== Putative LemA protein (BT_4212), Bacteroides thetaiotaomicron ==

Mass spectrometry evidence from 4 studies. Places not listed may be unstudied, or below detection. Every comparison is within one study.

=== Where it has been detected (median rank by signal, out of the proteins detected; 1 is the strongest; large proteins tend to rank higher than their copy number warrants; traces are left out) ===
* cultured cells | rank 440 of 2000 (3 studies, 260 to 1300)
* cultured cells (Bacteroides thetaiotaomicron with Agathobacter rectalis) | rank 1200 of 2000 (1 study)

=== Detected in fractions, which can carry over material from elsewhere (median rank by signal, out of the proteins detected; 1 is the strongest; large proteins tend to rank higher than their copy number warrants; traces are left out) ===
* cultured cells, membranes | rank 130 of 3200 (1 study)

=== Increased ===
* BT1221 (G6PDH) deletion vs wild type [whole cells of Bacteroides thetaiotaomicron VPI-5482]: 1.8-fold (n=6)

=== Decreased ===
* ppGpp0 in rokA deletion vs rokA deletion alone [whole cells of Bacteroides thetaiotaomicron VPI-5482]: 1.6-fold (n=5)
* rokA deletion in ppGpp0 background vs ppGpp0 alone [whole cells of Bacteroides thetaiotaomicron VPI-5482]: 1.6-fold (n=6)